== Vesicle-associated membrane protein 1 (Vamp1), Mus musculus ==

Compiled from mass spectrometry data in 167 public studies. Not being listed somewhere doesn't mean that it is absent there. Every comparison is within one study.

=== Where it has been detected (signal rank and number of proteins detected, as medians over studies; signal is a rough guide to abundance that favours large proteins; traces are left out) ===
- spinal cord | #340 of 3300 (6 studies, 180 to 610)
- hippocampal graft (Homo sapiens with Mus musculus) | #580 of 7600 (1 study)
- brainstem | #480 of 5000 (2 studies, 240 to 720)
- hypothalamus | #910 of 6000 (7 studies, 300 to 3700)
- cerebellum | #790 of 3600 (11 studies, middle half 620 to 1000)
- dentate gyrus | #830 of 3800 (2 studies, 730 to 930)
- nucleus accumbens | #570 of 1500 (3 studies, 360 to 1000)
- medial forebrain bundle | #580 of 1500 (1 study)
- frontal cortex | #1200 of 5400 (2 studies, 450 to 2000)
- hippocampus | #1200 of 4300 (38 studies, middle half 950 to 1600)
- ventral mesencephalon | #690 of 1500 (1 study)
- ventral tegmental area | #1100 of 3200 (1 study)
- hippocampal CA pyramidal cell layer | #1200 of 3800 (1 study)
- Purkinje cells | #1100 of 2600 (1 study)
- sciatic nerve | #1700 of 6700 (4 studies, 1500 to 3900)
- brain | #1400 of 4400 (39 studies, middle half 870 to 2100)
- dorsal root ganglion | #1800 of 6600 (2 studies, 1400 to 2200)
- cerebral cortex | #1600 of 5000 (13 studies, middle half 930 to 2200)
- cultured hippocampal neurons | #1600 of 4400 (1 study)
- motor cortex | #1100 of 2100 (1 study)
- mixed forebrain culture | #1400 of 3300 (1 study)
- cortex | #1600 of 4200 (3 studies, 1600 to 1700)
- dentate gyrus granule cell layer | #1600 of 3700 (1 study)
- corpus callosum | #1900 of 5100 (2 studies, 1400 to 2400)
- prefrontal cortex | #2300 of 6200 (3 studies, 1600 to 3800)
- astrocytes | #2300 of 6200 (1 study)
- thalamus | #2200 of 5200 (2 studies, 800 to 3500)
- striatum | #2400 of 6100 (6 studies, 600 to 5300)
- olfactory bulb | #2500 of 5200 (2 studies, 1900 to 3100)
- forebrain | #2400 of 4700 (2 studies, 1100 to 3800)
- soleus muscle | #2900 of 4800 (1 study)
- retina | #3800 of 7700 (1 study)
- brain endothelial cells | #3900 of 7200 (1 study)
- microglia | #4200 of 7000 (5 studies, 2900 to 6600)

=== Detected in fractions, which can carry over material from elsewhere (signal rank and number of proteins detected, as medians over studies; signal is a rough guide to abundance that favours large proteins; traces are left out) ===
- inferior colliculus, synaptosome-enriched P2 fraction | #220 of 4700 (1 study)
- striatum, synaptosomes | #480 of 7800 (1 study)
- striatum, synaptic mitochondria | #190 of 1000 (1 study)
- brain and spinal cord, myelin | #410 of 4400 (1 study)
- brain, extracellular vesicles | #330 of 2500 (2 studies, 270 to 380)
- hippocampus, synaptic membranes | #480 of 2900 (1 study)
- striatum, synaptic membranes | #500 of 2400 (1 study)
- cerebral cortex, synaptosomes | #1100 of 8100 (1 study)
- brain, mitochondria | #640 of 2400 (3 studies, 530 to 660)
- brain, membranes | #840 of 4000 (2 studies, 480 to 1200)
- cerebellum, synaptic membranes | #760 of 3000 (1 study)
- hippocampus, synaptosomes | #930 of 4000 (4 studies, 640 to 1000)
- synaptosomes | #820 of 3000 (1 study)
- hippocampus, cytosol | #1300 of 7800 (1 study)
- frontal cortex, synaptosomes | #820 of 2800 (1 study)
- brain, synaptic vesicles | #890 of 3100 (1 study)
- prefrontal cortex, synaptic membranes | #890 of 3100 (1 study)
- cerebral cortex, cytosol | #1600 of 8200 (1 study)

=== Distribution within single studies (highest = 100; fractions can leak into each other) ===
- brain 100, liver 6, kidney 4
- microglia 100
- brain 100, liver 10, kidney 6
- brain 100
- dorsal spinal cord 100, paw skin 19, sciatic nerve 10, dorsal root ganglion 9
- tectum 100, cerebellum 63, striatum 29, hippocampus 23, down to olfactory bulb 9

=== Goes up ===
- brain of C57BL/6J mice | 4 weeks vs 1 week of age | 6.8-fold (n=9)
- cerebellum of adult mice | insulin glargine vs vehicle, in Atm knockout | 1.7-fold (n=3)
- corpus callosum of mice | lysolecithin lesion at 7 dpi vs no injection | 1.5-fold (n=4)

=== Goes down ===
- cerebellar synaptosomes of postnatal day 14 mice | Cstb knockout vs wild type | 1.8-fold (n=5)
- sciatic nerve of 4-week-old female mice | spared nerve injury vs sham surgery, 14 days after | 1.8-fold (n=5)
- sciatic nerve of 4-week-old male mice | spared nerve injury vs sham surgery, 14 days after | 1.9-fold (n=6)

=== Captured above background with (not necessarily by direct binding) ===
- lysosome immunoprecipitates from liver of adult mice | LysoTag (L+) lysosome IP vs control (L-) IP | 80-fold (n=3)

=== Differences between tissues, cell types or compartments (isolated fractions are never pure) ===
- Mus musculus | cerebellum vs frontal cortex | 3-fold higher (n=8)
- Mus musculus | dorsal spinal cord vs dorsal root ganglia | 9.1-fold higher (n=6)
- Mus musculus | kidney vs brain | 25-fold lower (n=2)
- Mus musculus | kidney vs brain | 17-fold lower (n=2)
- Mus musculus | liver vs brain | 15-fold lower (n=2)
- Mus musculus | liver vs brain | 11-fold lower (n=2)